Kelch-like ECH-associated protein 1 (Keap1) in Mus musculus

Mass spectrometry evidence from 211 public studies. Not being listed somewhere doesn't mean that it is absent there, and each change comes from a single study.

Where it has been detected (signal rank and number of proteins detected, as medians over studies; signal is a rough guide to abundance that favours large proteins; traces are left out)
- pancreatic cancer organoids — rank 1500 of 5100 (1 study)
- alveolar type 2 cells — rank 1500 of 3700 (1 study)
- glomeruli — rank 2400 of 9700 (1 study)
- blood myeloid cells — rank 2000 of 6000 (1 study)
- jejunum — rank 2000 of 5400 (3 studies, 1600 to 2500)
- cytotoxic T cells — rank 2200 of 6600 (5 studies, 2100 to 2900)
- γδT17 cells — rank 2200 of 6100 (1 study)
- ileum — rank 2200 of 6100 (1 study)
- fetal liver HSPCs — rank 1800 of 3800 (1 study)
- distal colon — rank 2200 of 6000 (1 study)
- proximal colon — rank 2200 of 5900 (1 study)
- AML cells — rank 2200 of 5600 (1 study)
- B cells — rank 2400 of 6800 (2 studies, 1900 to 2900)
- intestinal organoids — rank 2200 of 5300 (2 studies, 1500 to 2800)
- subcutaneous adipose tissue — rank 2900 of 8700 (1 study)
- intestinal epithelial cells — rank 2600 of 7300 (1 study)
- blood progenitor cells — rank 2800 of 8300 (1 study)
- colon epithelial cells — rank 2600 of 6800 (3 studies, 1300 to 3700)
- visceral adipose tissue — rank 3000 of 8700 (1 study)
- Th2 cells — rank 2700 of 7200 (2 studies, 2200 to 3200)
- colon (Mus musculus with Citrobacter rodentium) — rank 2200 of 4700 (1 study)
- reticulocytes — rank 1600 of 2500 (1 study)
- Ba/F3 cells — rank 2400 of 5700 (1 study)
- embryo head — rank 2800 of 7400 (1 study)
- CD8+ T cells — rank 2700 of 6700 (11 studies, middle half 2200 to 3500)
- naive CD4+ T cells — rank 2100 of 4200 (2 studies, 1700 to 2500)
- bone marrow monocytes — rank 2100 of 4100 (1 study)
- spinal cord macrophages — rank 3100 of 8400 (1 study)
- MutuDC cells — rank 2800 of 6400 (1 study)
- activated B cells — rank 3100 of 7800 (2 studies, 2500 to 3600)
- somites — rank 3000 of 7500 (1 study)
- ovary — rank 3100 of 7900 (1 study)
- activated splenocytes — rank 2500 of 5000 (1 study)
- lymph node T cells — rank 2900 of 7000 (1 study)
- activated CD4+ T cells — rank 2400 of 4600 (2 studies, 2100 to 2700)
- podocytes — rank 3000 of 7400 (1 study)
- bone marrow — rank 3100 of 7600 (2 studies, 2600 to 3600)
- fibroblasts — rank 3200 of 7900 (1 study)
- paw skin — rank 3000 of 6900 (2 studies, 2800 to 3200)
- preosteoclasts — rank 2700 of 5600 (1 study)
- nucleus pulposus — rank 2400 of 4300 (1 study)
- colon — rank 3400 of 8200 (4 studies, 1900 to 4000)
- anterior presomitic mesoderm — rank 3300 of 7500 (1 study)
- mIMCD3 cells — rank 2800 of 5400 (1 study)
- immortalized macrophages — rank 2700 of 4900 (1 study)
- T cells — rank 3200 of 6800 (2 studies, 2900 to 3400)
- embryonic fibroblasts — rank 3300 of 6900 (12 studies, middle half 2800 to 3700)
- posterior presomitic mesoderm — rank 3400 of 7400 (1 study)
- stomach — rank 3500 of 7700 (3 studies, 3400 to 4000)
- tenocytes — rank 3100 of 6200 (1 study)
- immortalized bone marrow-derived macrophages — rank 3100 of 5700 (2 studies, 2300 to 3800)
- ML-1 cells — rank 3400 of 7000 (1 study)
- brown adipose tissue — rank 3200 of 6300 (2 studies)
- bone marrow-derived macrophages — rank 3200 of 6300 (5 studies, 2700 to 4100)
- lung adenocarcinoma cells — rank 3000 of 5500 (1 study)
- NIH-3T3 cells — rank 3200 of 6200 (4 studies, 3000 to 3700)
- MH22a cells — rank 3300 of 6300 (1 study)
- bone marrow inflammatory monocytes — rank 3400 of 6700 (1 study)
- small intestine — rank 3200 of 6000 (2 studies, 2700 to 3700)
- spinal cord neural stem cells — rank 3100 of 5400 (1 study)
- IMG microglial cells — rank 3700 of 7700 (2 studies, 3300 to 4100)
- CD4+ T cells — rank 3500 of 7100 (6 studies, 3100 to 4300)
- sublingual gland — rank 2600 of 3900 (1 study)
- skin fibroblasts — rank 3100 of 5400 (1 study)
- T-cell blasts — rank 2700 of 4100 (1 study)
- thymus — rank 3800 of 7900 (2 studies, 3500 to 4100)
- spinal cord stem cell cultures — rank 3800 of 7700 (1 study)
- neocortex — rank 3100 of 5100 (1 study)
- lung — rank 3500 of 6800 (10 studies, middle half 3300 to 3900)
- hippocampal neurons — rank 3700 of 7300 (2 studies, 2800 to 4500)
- forebrain excitatory neurons — rank 2900 of 4700 (1 study)
- gastric epithelial cells — rank 2800 of 4400 (1 study)
- intestine — rank 3400 of 6200 (2 studies, 3000 to 3900)
- pancreatic epithelial cells — rank 3200 of 5400 (1 study)
- BV-2 cells — rank 3700 of 7100 (2 studies, 2500 to 4800)
- kidney — rank 3800 of 7500 (4 studies, 1500 to 5000)
- kidney glomerulus — rank 4100 of 8800 (1 study)
- muscle stem cells — rank 3600 of 6900 (1 study)
- C2C12 cells — rank 3500 of 6100 (2 studies, 3000 to 3900)
- RAW264.7 cells — rank 3400 of 5700 (2 studies, 2900 to 3800)
- pancreatic islets — rank 3800 of 7200 (4 studies, 3600 to 4700)
- large intestine — rank 3800 of 7300 (1 study)
- bone marrow pro/pre-B cells — rank 2900 of 4200 (1 study)
- MEF cells — rank 3200 of 5100 (1 study)
- retina — rank 3700 of 6500 (2 studies, 3600 to 3800)
- striatum — rank 4200 of 8800 (1 study)
- preCFU-E bone marrow progenitors — rank 3000 of 4400 (1 study)
- cortical neurons (Mus musculus with West Nile virus) — rank 3200 of 4800 (1 study)
- Paneth cells — rank 3100 of 4600 (1 study)
- liver — rank 3900 of 7300 (11 studies, middle half 3600 to 4400)
- head — rank 3500 of 5800 (1 study)
- testis — rank 4500 of 9600 (2 studies, 3900 to 5100)
- Th17 cells — rank 3600 of 6000 (1 study)
- embryonic stem cells — rank 3800 of 6800 (6 studies, 2700 to 5000)
- Paneth cells (Mus musculus with Salmonella enterica) — rank 3200 of 4600 (1 study)
- NSC-34 cells — rank 3700 of 6300 (1 study)
- hepatoma cells — rank 4400 of 8600 (1 study)
- cardiac outflow tract — rank 3700 of 6200 (1 study)
- spleen — rank 4400 of 8200 (6 studies, 3000 to 5300)
- small cell lung cancer cells — rank 3700 of 5700 (1 study)
- gonadal adipose tissue — rank 3900 of 6400 (1 study)
- cortical neurons — rank 3800 of 5900 (4 studies, 3100 to 5100)
- Neuro-2a cells — rank 4200 of 7200 (2 studies, 3800 to 4500)
- mini-oocytes — rank 3900 of 6000 (1 study)
- pancreatic cancer cells — rank 4200 of 7100 (1 study)
- colon epithelium (Mus musculus with Citrobacter rodentium) — rank 4000 of 6300 (1 study)
- peritoneal macrophages — rank 4100 of 6800 (1 study)
- pelvis — rank 3900 of 6100 (1 study)
- primary neurons — rank 4800 of 9200 (1 study)
- cerebral cortex — rank 4600 of 8600 (1 study)
- cortical astrocytes — rank 4100 of 6500 (1 study)
- femur — rank 4000 of 6200 (1 study)
- N9 microglia — rank 4000 of 6300 (1 study)
- LLC cells — rank 3800 of 5500 (1 study)
- subcutaneous white adipose tissue — rank 4000 of 6100 (1 study)
- hematopoietic progenitor cells — rank 4200 of 6600 (1 study)
- MIN6 cells — rank 4800 of 8300 (1 study)
- brain — rank 4900 of 8600 (4 studies, 4200 to 5300)
- J774A.1 cells — rank 4100 of 5900 (1 study)
- cultured microglia — rank 4500 of 7000 (1 study)
- dorsal root ganglion — rank 5100 of 8800 (2 studies, 4900 to 5300)
- mast cells — rank 4500 of 6600 (1 study)
- forebrain — rank 4800 of 7600 (1 study)
- Hepa 1-6 cells — rank 4900 of 7800 (1 study)
- forearm bone — rank 4400 of 6400 (1 study)
- splenic red pulp macrophages — rank 4500 of 6400 (1 study)
- lung fibroblasts — rank 4700 of 7100 (1 study)
- thoracic aorta — rank 5000 of 7900 (1 study)
- hippocampus — rank 5100 of 8000 (2 studies, 4300 to 5800)
- B16-F10 cells — rank 5000 of 7400 (1 study)
- gonadal white adipocytes — rank 5200 of 7600 (1 study)

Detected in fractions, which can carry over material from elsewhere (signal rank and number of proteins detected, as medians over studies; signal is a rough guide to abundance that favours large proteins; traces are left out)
- bone marrow, cytoplasm — rank 1600 of 7300 (1 study)

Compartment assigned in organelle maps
- nucleus — liver

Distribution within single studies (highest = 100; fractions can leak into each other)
- kidney 100, thymus 24, spleen 20
- blastocyst 100, morula 54, 8-cell embryo 31, MII oocytes 21
- bone marrow 100, small intestine 88, spleen 79, lung 73, down to kidney 32
- paw skin 100, dorsal root ganglion 51, dorsal spinal cord 39
- fractions of neural stem cells: cytosol 100, whole 58, nucleus 44
- fractions of 4T1 cells: motile vesicles 100, blebbisomes 47, large extracellular vesicles 27, small extracellular vesicles 24, down to 2800 g pellet 7

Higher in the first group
- CD19+ B cells sorted from lymph nodes of adult C57BL/6 mice; LPS and IL-4 (24 h) vs naive: 2x (n=3)
- B cells purified from lymph nodes of adult C57BL/6 mice; anti-IgM (40 h) vs naive: 1.5x (n=3)
- blastocysts from C57BL/6J female x PWK/PhJ male mice, cultured in vitro from 8-cell embryos vs full-grown oocytes of C57BL/6J female mice; blastocyst vs full-grown oocyte: quantified only in Blastocyst (n=2)
- CD8+ T cells from wild-type mice; CD3/CD28 stimulation for 48 h vs not stimulated, Foxk1 knockout: 1.9x (n=4)
- mouse embryonic fibroblasts and early iPSC colonies during reprogramming with Yamanaka factors; day 3 vs day 0 of reprogramming, wild-type: 2.5x (n=3)
- mouse embryonic fibroblasts and early iPSC colonies during reprogramming with Yamanaka factors; day 3 vs day 0 of reprogramming, CYLD-deficient: 4.9x (n=3)
- 46C mouse embryonic stem cells; 2i + LIF medium vs serum + LIF medium: 1.7x (n=2)
- mouse embryonic stem cell-derived gastruloids; 72 h vs 0 h: 1.6x (n=3)
- mouse embryonic stem cell-derived gastruloids; 96 h vs 0 h: 1.7x (n=3)
- mouse embryonic stem cell-derived gastruloids; 120 h vs 0 h: 2.1x (n=3)
- intestinal epithelial cells isolated from the colon of mice; wild-type Citrobacter rodentium infection vs uninfected: 1.3x (n=2)
- mouse kidney medullary (KM) cells; ethanol vs untreated, in wild-type cells: 2.7x (n=3)
- cytoplasmic fraction of livers from 3-month-old C57BL/6 mice; hepatocyte-specific Atg7 knockout vs control: 7.9x
- cytoplasmic fraction of livers from 3-month-old C57BL/6 mice; hepatocyte Atg7 knockout with p62 S351A vs control: 5.5x
- cytoplasmic fraction of livers from 3-month-old C57BL/6 mice; hepatocyte Atg7 knockout with p62 T352A vs control: 3.9x
- cytoplasmic fraction of livers from 3-month-old C57BL/6 mice; p62 T352A knock-in vs control: 3.6x
- quiescent primary lung fibroblasts from mice, grown to confluence in culture; 32 °C vs 37 °C, both in 350 mOsm/l medium: 1.6x (n=2)
- mouse embryonic fibroblast (MEF) cells; osmotic stress (sucrose 450 mosm/L, 24 h) vs control medium, both mock transfected: 1.8x (n=5)
- mouse embryonic fibroblast (MEF) cells; osmotic stress (sucrose 450 mosm/L, 24 h) vs control medium, both Bpgm knockdown: 2.1x (n=5)
- oocyte-like cells (mini-oocytes) induced in culture from mouse embryonic stem cells vs fully grown oocytes collected from ovaries of mice; 8F mini-oocytes (day 21) vs in vivo fully grown oocytes: 2.1x (n=3)
- pancreatic islets of female mice; beta-cell Vps41 knockout vs floxed control: 2.7x (n=3)
- right ventricle of mice; Pkp2 conditional knockout vs control: 1.4x (n=5)

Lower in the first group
- splenic B cells from Cd23-cre mice activated for 24 h on CD40L-expressing feeder cells with IL-4; Eif4a1 knockout vs wild type: 1.8x (n=3)
- primary B cells from mouse lymph nodes, activated in culture; rapamycin vs no rapamycin, both with anti-IgM + anti-CD40 + IL-4: 1.7x (n=3)
- primary B cells from mouse lymph nodes; MYCi361 vs untreated, both activated: 1.9x (n=3)
- brain of C57BL/6J mice; 4 weeks vs 1 week of age: 1.8x (n=9)
- CD8 T cells from spleen of mice; Ant2 knockout vs wild type: quantified only in Wild type (n=5)
- EpCAM+ colonic epithelial cells sorted from distal colon of C57BL/6 mice; C. rodentium-attached vs non-attached cells, wild-type infection at 6 dpi: 1.4x (n=3)
- EpCAM+ colonic epithelial cells sorted from distal colon of C57BL/6 mice; C. rodentium-attached vs non-attached cells, CRM12 infection at 6 dpi: 1.4x (n=3)
- mouse embryonic stem cells (E14TG2a) differentiated towards epiblast-like cells; 24 h of epiblast-like cell induction vs untreated: 1.6x (n=4)
- mouse embryonic stem cells (E14TG2a) differentiated towards epiblast-like cells; 48 h of epiblast-like cell induction vs untreated: 2.3x (n=4)
- mouse embryonic stem cells (E14TG2a) differentiated towards epiblast-like cells; 72 h of epiblast-like cell induction vs untreated: 1.8x (n=4)
- mouse E14Tg2a embryonic stem cells; serum/LIF steady state vs 2iL ground state: quantified only in 2iL ground state (n=3)
- mouse E14Tg2a embryonic stem cells; epiblast-like stem cells (72 h) vs 2iL ground state: quantified only in 2iL ground state (n=3)
- mouse E14Tg2a embryonic stem cells; 2iL to serum/LIF for 1 day vs 2iL: quantified only in 2iL ground state (n=3)
- mouse E14Tg2a embryonic stem cells; 2iL to serum/LIF for 3 days vs 2iL: quantified only in 2iL ground state (n=3)
- mouse E14Tg2a embryonic stem cells; 2iL to serum/LIF for 7 days vs 2iL: quantified only in 2iL ground state (n=3)
- mitochondria-enriched fractions from early-passage intestinal organoids of C57BL/6 mice; Keap1 knockdown vs wild type: quantified only in wild type (n=3)
- kidney of C57BL/6J mice; 4 weeks vs 1 week of age: 1.5x (n=10)
- livers of adult female mice after 24 h fasting; hepatocyte Tsc1 knockout with RagA GTP vs wild type: 1.5x (n=4)
- cytoplasmic fraction of livers from 3-month-old C57BL/6 mice; p62 T352A knock-in vs p62 wild type, both with hepatocyte Atg7 knockout: 2x
- sorted blood reticulocytes of mice; Ube2h conditional knockout (Vav1-Cre) vs wild type: 1.4x (n=3)

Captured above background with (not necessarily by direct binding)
- anti-HA lysosome immunoprecipitates from mouse Neuro-2a neuroblastoma cells; TMEM192-3xHA anti-HA LysoIP vs untagged background, cells expressing human APOE3: 14x (n=3)
- streptavidin pull-downs of APEX2-biotinylated proteins from the substantia nigra pars compacta of adult mice with Anxa1-Cre-targeted dopamine neurons; Anxa1-Cre APEX2 pull-down vs Cre-negative control, Lrrk2 G2019S vehicle: 7.1x (n=3)

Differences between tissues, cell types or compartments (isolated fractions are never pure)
- extracellular vesicles from mouse 4T1 breast cancer cells; MoVes vs small EVs: 4.5x higher (n=3)
- extracellular vesicles from mouse 4T1 breast cancer cells; MoVes vs large EVs: 3.2x higher (n=3)
- Mus musculus; Lgr5-high cells vs Lgr5-low cells: 1.7x lower (n=12)
- mouse neural stem cells; nucleus vs cytosol: 2.3x lower (n=4)
- Mus musculus T-cell blasts; TIS vs parental cell lysate: 1.9x higher (n=3)

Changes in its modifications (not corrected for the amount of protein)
- S35 phosphorylation (Q9Z2X8): ULK1/ULK2 double knockout mouse embryonic fibroblasts; human ULK1 re-expression vs vector control, both starved in HBSS: 6.7x higher (n=5)
- T43 phosphorylation (Q9Z2X8): cultured hippocampal neurons from mouse embryos (DIV21); high KCl (56 mM, 5 min) vs low KCl (5.6 mM, 5 min): 1.5x lower (n=4)